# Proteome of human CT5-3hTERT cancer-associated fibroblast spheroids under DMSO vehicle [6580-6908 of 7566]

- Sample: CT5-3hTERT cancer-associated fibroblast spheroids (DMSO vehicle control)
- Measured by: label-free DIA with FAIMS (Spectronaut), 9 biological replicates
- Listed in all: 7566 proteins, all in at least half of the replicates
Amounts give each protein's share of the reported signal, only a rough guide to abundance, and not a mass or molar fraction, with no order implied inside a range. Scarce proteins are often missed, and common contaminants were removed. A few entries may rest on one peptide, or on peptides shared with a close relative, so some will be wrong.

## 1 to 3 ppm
symbol	protein
ABCC10	ATP-binding cassette sub-family C member 10
ABRAXAS1	BRCA1-A complex subunit Abraxas 1
ADAMDEC1	ADAM DEC1
ADAT1	tRNA-specific adenosine deaminase 1
ADCY7	Adenylate cyclase type 7
ADGRA3	Adhesion G protein-coupled receptor A3
ADISSP	Adipose-secreted signaling protein
ALKBH3	Alpha-ketoglutarate-dependent dioxygenase alkB homolog 3
AMIGO2	Amphoterin-induced protein 2
ANAPC16	Anaphase-promoting complex subunit 16
ANK2	Ankyrin-2
ANKRD52	Serine/threonine-protein phosphatase 6 regulatory ankyrin repeat subunit C
AP5B1	AP-5 complex subunit beta-1
AREL1	Apoptosis-resistant E3 ubiquitin protein ligase 1
ARG2	Arginase-2, mitochondrial
ARHGAP23	Rho GTPase-activating protein 23
ASB6	Ankyrin repeat and SOCS box protein 6
ASXL2	Putative Polycomb group protein ASXL2
ATF7IP	Activating transcription factor 7-interacting protein 1
ATP9B	Probable phospholipid-transporting ATPase IIB
ATR	Serine/threonine-protein kinase ATR
ATXN1L	Ataxin-1-like
B4GALNT1	Beta-1,4 N-acetylgalactosaminyltransferase 1
BDNF	Neurotrophic factor BDNF precursor form
BMAL1	Basic helix-loop-helix ARNT-like protein 1
BRD9	Bromodomain-containing protein 9
BRPF3	Bromodomain and PHD finger-containing protein 3
C19orf47	Uncharacterized protein C19orf47
C6orf47	Uncharacterized protein C6orf47
CALCOCO2	Calcium-binding and coiled-coil domain-containing protein 2
CBX4	E3 SUMO-protein ligase CBX4
CCDC82	Coiled-coil domain-containing protein 82
CCDC85C	Coiled-coil domain-containing protein 85C
CCNB1	G2/mitotic-specific cyclin-B1
CDK18	Cyclin-dependent kinase 18
CEP131	Centrosomal protein of 131 kDa
CEP43	Centrosomal protein 43
CIAO2B	Cytosolic iron-sulfur assembly component 2B
CIBAR1	CBY1-interacting BAR domain-containing protein 1
CIR1	Corepressor interacting with RBPJ 1
CLASRP	CLK4-associating serine/arginine rich protein
CLDN23	Claudin-23
CMIP	C-Maf-inducing protein
COMMD3	COMM domain-containing protein 3
COX7B	Cytochrome c oxidase subunit 7B, mitochondrial
CRACD	Capping protein-inhibiting regulator of actin dynamics
CTNNAL1	Alpha-catulin
CTSG	Cathepsin G
CYP1B1	Cytochrome P450 1B1
CYP4F11	Cytochrome P450 4F11
CYTH3	Cytohesin-3
DCBLD1	Discoidin, CUB and LCCL domain-containing protein 1
DDHD2	Triacylglycerol hydrolase DDHD2
DDX55	ATP-dependent RNA helicase DDX55
DENND11	DENN domain-containing protein 11
DENND5A	DENN domain-containing protein 5A
DGKH	Diacylglycerol kinase eta
DGKQ	Diacylglycerol kinase theta
DNAJB14	DnaJ homolog subfamily B member 14
DNAJC17	DnaJ homolog subfamily C member 17
DNM1	Dynamin-1
DOLPP1	Dolichyldiphosphatase 1
DOP1B	Protein DOP1B
DROSHA	Ribonuclease 3
DTX3	Probable E3 ubiquitin-protein ligase DTX3
DVL1	Segment polarity protein dishevelled homolog DVL-1
DYRK1B	Dual specificity tyrosine-phosphorylation-regulated kinase 1B
EAF1	ELL-associated factor 1
EDEM2	ER degradation-enhancing alpha-mannosidase-like protein 2
EHHADH	Peroxisomal bifunctional enzyme
ENTPD7	Ectonucleoside triphosphate diphosphohydrolase 7
ENTR1	Endosome-associated-trafficking regulator 1
EPHA4	Ephrin type-A receptor 4
EPHB4	Ephrin type-B receptor 4
ERCC6L	DNA excision repair protein ERCC-6-like
FAM185A	Protein FAM185A
FAM210B	Protein FAM210B, mitochondrial
FAM98C	Protein FAM98C
FASTKD2	FAST kinase domain-containing protein 2, mitochondrial
FBXO11	F-box only protein 11
FEZ2	Fasciculation and elongation protein zeta-2
FICD	Protein adenylyltransferase FICD
FRMD4A	FERM domain-containing protein 4A
FSD1	Fibronectin type III and SPRY domain-containing protein 1
FUNDC1	FUN14 domain-containing protein 1
FZR1	Fizzy-related protein homolog
GLUL	Glutamine synthetase
GNA12	Guanine nucleotide-binding protein subunit alpha-12
GNB5	Guanine nucleotide-binding protein subunit beta-5
GPATCH4	G patch domain-containing protein 4
GPBP1	Vasculin
GPRASP2	G-protein coupled receptor-associated sorting protein 2
GSE1	Genetic suppressor element 1
GSTCD	Glutathione S-transferase C-terminal domain-containing protein
GTF2H1	General transcription factor IIH subunit 1
H2BC5	Histone H2B type 1-D
HACD2	Very-long-chain (3R)-3-hydroxyacyl-CoA dehydratase 2
HAUS5	HAUS augmin-like complex subunit 5
HECTD4	Probable E3 ubiquitin-protein ligase HECTD4
HMCN1	Hemicentin-1
HS6ST1	Heparan-sulfate 6-O-sulfotransferase 1
HYCC2	Hyccin 2
HYI	Putative hydroxypyruvate isomerase
HYPK	Huntingtin-interacting protein K
IFIH1	Interferon-induced helicase C domain-containing protein 1
IFT74	Intraflagellar transport protein 74 homolog
IFT81	Intraflagellar transport protein 81 homolog
IGF2	Insulin-like growth factor 2
IL36G	Interleukin-36 gamma
ILRUN	Protein ILRUN
INO80	Chromatin-remodeling ATPase INO80
IRAK1	Interleukin-1 receptor-associated kinase 1
ITPKB	Inositol-trisphosphate 3-kinase B
KAT6A	Histone acetyltransferase KAT6A
KCNMA1	Calcium-activated potassium channel subunit alpha-1
KCTD2	BTB/POZ domain-containing protein KCTD2
KCTD3	BTB/POZ domain-containing protein KCTD3
KCTD7	BTB/POZ domain-containing protein KCTD7
KDM5B	Lysine-specific demethylase 5B
KIF4A	Chromosome-associated kinesin KIF4A
KIFAP3	Kinesin-associated protein 3
KLF16	Krueppel-like factor 16
KLHL10	Kelch-like protein 10
KLHL13	Kelch-like protein 13
KLK10	Kallikrein-10
KMT2A	Histone-lysine N-methyltransferase 2A
KNOP1	Lysine-rich nucleolar protein 1
KRIT1	Krev interaction trapped protein 1
LAMA2	Laminin subunit alpha-2
LDLRAP1	Low density lipoprotein receptor adapter protein 1
LIN54	Protein lin-54 homolog
LIPE	Hormone-sensitive lipase
LRP11	Low-density lipoprotein receptor-related protein 11
LRP12	Low-density lipoprotein receptor-related protein 12
LRRC28	Leucine-rich repeat-containing protein 28
LRRC8E	Volume-regulated anion channel subunit LRRC8E
LRRK2	Leucine-rich repeat serine/threonine-protein kinase 2
LSAMP	Limbic system-associated membrane protein
LSM5	U6 snRNA-associated Sm-like protein LSm5
MAGI1	Membrane-associated guanylate kinase, WW and PDZ domain-containing protein 1
MAGI3	Membrane-associated guanylate kinase, WW and PDZ domain-containing protein 3
MAML2	Mastermind-like protein 2
MAP3K11	Mitogen-activated protein kinase kinase kinase 11
MAPK13	Mitogen-activated protein kinase 13
MAPT	Microtubule-associated protein tau
MARCKSL1	MARCKS-related protein
MCRIP2	MAPK regulated corepressor interacting protein 2
MED13L	Mediator of RNA polymerase II transcription subunit 13-like
MED8	Mediator of RNA polymerase II transcription subunit 8
MFSD12	Major facilitator superfamily domain-containing protein 12
MFSD5	Molybdate-anion transporter
MGME1	Mitochondrial genome maintenance exonuclease 1
MIGA1	Mitoguardin 1
MLXIP	MLX-interacting protein
MMP1	Interstitial collagenase
MOSPD1	Motile sperm domain-containing protein 1
MTHFD2	Bifunctional methylenetetrahydrofolate dehydrogenase/cyclohydrolase, mitochondrial
MTMR3	Phosphatidylinositol-3,5-bisphosphate 3-phosphatase MTMR3
MTRF1	Peptide chain release factor 1, mitochondrial
NCOA3	Nuclear receptor coactivator 3
NCOA6	Nuclear receptor coactivator 6
NFATC4	Nuclear factor of activated T-cells, cytoplasmic 4
NHEJ1	Non-homologous end-joining factor 1
NIPAL3	NIPA-like protein 3
NLGN2	Neuroligin-2
NPRL2	GATOR1 complex protein NPRL2
NR4A2	Nuclear receptor subfamily 4 group A member 2
NR4A3	Nuclear receptor subfamily 4 group A member 3
NSMCE1	Non-structural maintenance of chromosomes element 1 homolog
NSUN6	tRNA (cytosine(72)-C(5))-methyltransferase NSUN6
NUDT6	Nucleoside diphosphate-linked moiety X motif 6
NVL	Nuclear valosin-containing protein-like
OAS3	2'-5'-oligoadenylate synthase 3
OFD1	Centriole and centriolar satellite protein OFD1
OMA1	Metalloendopeptidase OMA1, mitochondrial
ORC2	Origin recognition complex subunit 2
OSCP1	Protein OSCP1
PAAT	ATPase PAAT
PAN3	PAN2-PAN3 deadenylation complex subunit PAN3
PAOX	Peroxisomal N(1)-acetyl-spermine/spermidine oxidase
PARP2	Poly [ADP-ribose] polymerase 2
PATZ1	POZ-, AT hook-, and zinc finger-containing protein 1
PCGF5	Polycomb group RING finger protein 5
PDK3	[Pyruvate dehydrogenase (acetyl-transferring)] kinase isozyme 3, mitochondrial
PER1	Period circadian protein homolog 1
PEX10	Peroxisome biogenesis factor 10
PEX13	Peroxisomal membrane protein PEX13
PGGHG	Protein-glucosylgalactosylhydroxylysine glucosidase
PJA2	E3 ubiquitin-protein ligase Praja-2
PLAUR	Urokinase plasminogen activator surface receptor
PLEKHA8	Pleckstrin homology domain-containing family A member 8
PLEKHH2	Pleckstrin homology domain-containing family H member 2
PLSCR4	Phospholipid scramblase 4
PMS2	Mismatch repair endonuclease PMS2
PNISR	Arginine/serine-rich protein PNISR
POLR1H	DNA-directed RNA polymerase I subunit RPA12
PPFIBP2	Liprin-beta-2
PPP1R12B	Protein phosphatase 1 regulatory subunit 12B
PPP1R13L	RelA-associated inhibitor
PRDM10	PR domain zinc finger protein 10
PRDM2	PR domain zinc finger protein 2
PRKCD	Protein kinase C delta type
PRPS2	Ribose-phosphate pyrophosphokinase 2
PRRT1	Proline-rich transmembrane protein 1
PTPRE	Receptor-type tyrosine-protein phosphatase epsilon
PTPRF	Receptor-type tyrosine-protein phosphatase F
RAB11FIP1	Rab11 family-interacting protein 1
RABEP2	Rab GTPase-binding effector protein 2
RASAL2	Ras GTPase-activating protein nGAP
RASGRF2	Ras-specific guanine nucleotide-releasing factor 2
RBM47/RBM46/A1CF	RNA-binding protein 47
RC3H2	Roquin-2
RECQL5	ATP-dependent DNA helicase Q5
RERE	Arginine-glutamic acid dipeptide repeats protein
RGL2	Ral guanine nucleotide dissociation stimulator-like 2
RGL3	Ral guanine nucleotide dissociation stimulator-like 3
RGMB	Repulsive guidance molecule B
RGN	Regucalcin
RGP1	RAB6A-GEF complex partner protein 2
RHBDD3	Rhomboid domain-containing protein 3
RHOQ	Rho-related GTP-binding protein RhoQ
RIN3	Ras and Rab interactor 3
RIOK1	Serine/threonine-protein kinase RIO1
RIOK2	Serine/threonine-protein kinase RIO2
RIT1	GTP-binding protein Rit1
RMND5A	E3 ubiquitin-protein transferase RMND5A
RNASEH1	Ribonuclease H1
RNASEL	2-5A-dependent ribonuclease
RNF135	E3 ubiquitin-protein ligase RNF135
RNF25	E3 ubiquitin-protein ligase RNF25
RNFT1	E3 ubiquitin-protein ligase RNFT1
RNPC3	RNA-binding region-containing protein 3
RPAP2	Putative RNA polymerase II subunit B1 CTD phosphatase RPAP2
RPGR	X-linked retinitis pigmentosa GTPase regulator
RPP40	Ribonuclease P protein subunit p40
RRN3	RNA polymerase I-specific transcription initiation factor RRN3
SAAL1	Protein SAAL1
SATB2	DNA-binding protein SATB2
SCAI	Protein SCAI
SCML2	Sex comb on midleg-like protein 2
SDCBP2	Syntenin-2
SELENON	Selenoprotein N
SENP6	Sentrin-specific protease 6
SESN2	Sestrin-2
SETD1B	Histone-lysine N-methyltransferase SETD1B
SFT2D2	Vesicle transport protein SFT2B
SGF29	SAGA-associated factor 29
SGMS2	Phosphatidylcholine:ceramide cholinephosphotransferase 2
SIAH1	E3 ubiquitin-protein ligase SIAH1
SIRT6	NAD-dependent protein deacylase sirtuin-6
SLC15A3	Solute carrier family 15 member 3
SLC25A33	Solute carrier family 25 member 33
SLC30A4	Probable proton-coupled zinc antiporter SLC30A4
SLC38A10	Solute carrier family 38 member 10
SLC39A1	Zinc transporter ZIP1
SLC9A7	Sodium/hydrogen exchanger 7
SLCO3A1	Solute carrier organic anion transporter family member 3A1
SMG6	Telomerase-binding protein EST1A
SMIM10L1	Small integral membrane protein 10-like protein 1
SMIM13	Small integral membrane protein 13
SNX21	Sorting nexin-21
SP1	Transcription factor Sp1
SP3	Transcription factor Sp3
SPATS2	Spermatogenesis-associated serine-rich protein 2
SPDL1	Protein Spindly
SPTY2D1	Protein SPT2 homolog
SRD5A3	Polyprenal reductase
ST6GALNAC4	Alpha-N-acetyl-neuraminyl-2,3-beta-galactosyl-1,3-N-acetyl-galactosaminide alpha-2,6-sialyltransferase
STARD5	StAR-related lipid transfer protein 5
STAT5A	Signal transducer and activator of transcription 5A
STK11	Serine/threonine-protein kinase STK11
STRIP2	Striatin-interacting protein 2
STX2	Syntaxin-2
SUV39H2	Histone-lysine N-methyltransferase SUV39H2
SYCP2L	Synaptonemal complex protein 2-like
SYNRG	Synergin gamma
TAF7	Transcription initiation factor TFIID subunit 7
TAF8	Transcription initiation factor TFIID subunit 8
TANK	TRAF family member-associated NF-kappa-B activator
TENT4B	Terminal nucleotidyltransferase 4B
TIMP3	Metalloproteinase inhibitor 3
TMA16	Translation machinery-associated protein 16
TMEM104	Transmembrane protein 104
TMEM164	Transmembrane protein 164
TMEM176A	Transmembrane protein 176A
TMEM62	Transmembrane protein 62
TMUB2	Transmembrane and ubiquitin-like domain-containing protein 2
TNFRSF12A	Tumor necrosis factor receptor superfamily member 12A
TNIP2	TNFAIP3-interacting protein 2
TNK1	Non-receptor tyrosine-protein kinase TNK1
TONSL	Tonsoku-like protein
TOP3B	DNA topoisomerase 3-beta-1
TOR2A	Torsin-2A
TRAF3IP1	TRAF3-interacting protein 1
TRAM2	Translocating chain-associated membrane protein 2
TTC5	Tetratricopeptide repeat protein 5
TTF2	Transcription termination factor 2
TTPAL	Alpha-tocopherol transfer protein-like
TUBAL3	Tubulin alpha chain-like 3
TXNDC11	Thioredoxin domain-containing protein 11
UBASH3B	Ubiquitin-associated and SH3 domain-containing protein B
UBE2G2	Ubiquitin-conjugating enzyme E2 G2
UBE3B	Ubiquitin-protein ligase E3B
UBL3	Ubiquitin-like protein 3
UBN1	Ubinuclein-1
UIMC1	BRCA1-A complex subunit RAP80
ULK1	Serine/threonine-protein kinase ULK1
UNC13B	Protein unc-13 homolog B
UNC93B1	Protein unc-93 homolog B1
UNK	RING finger protein unkempt homolog
USP32	Ubiquitin carboxyl-terminal hydrolase 32
VPS9D1	VPS9 domain-containing protein 1
VRK3	Serine/threonine-protein kinase VRK3
WRAP73	WD repeat-containing protein WRAP73
ZBTB41	Zinc finger and BTB domain-containing protein 41
ZC3H10	Zinc finger CCCH domain-containing protein 10
ZDHHC24	Probable palmitoyltransferase ZDHHC24
ZEB2	Zinc finger E-box-binding homeobox 2
ZFAND2B	AN1-type zinc finger protein 2B
ZG16B	Pancreatic adenocarcinoma up-regulated factor
ZMYM3	Zinc finger MYM-type protein 3
ZNF358	Zinc finger protein 358
ZNF451	E3 SUMO-protein ligase ZNF451
ZNF574	Zinc finger protein 574
ZNF644	Zinc finger protein 644
ZNF646	Zinc finger protein 646
ZNF687	Zinc finger protein 687
ZNF830	Zinc finger protein 830
ZNHIT6	Box C/D snoRNA protein 1